## SPON1 spondin 1, extracellular matrix protein, Equus caballus

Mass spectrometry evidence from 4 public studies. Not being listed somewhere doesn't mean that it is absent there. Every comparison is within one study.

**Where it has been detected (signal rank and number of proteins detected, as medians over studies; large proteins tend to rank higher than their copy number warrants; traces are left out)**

* endometrium: no. 1300 of 2000 (1 study)
* left atrium: no. 1600 of 3100 (3 studies, 1300 to 2100)
* right atrium: no. 2000 of 3900 (2 studies, 1600 to 2300)
* right ventricle: no. 2600 of 4600 (1 study)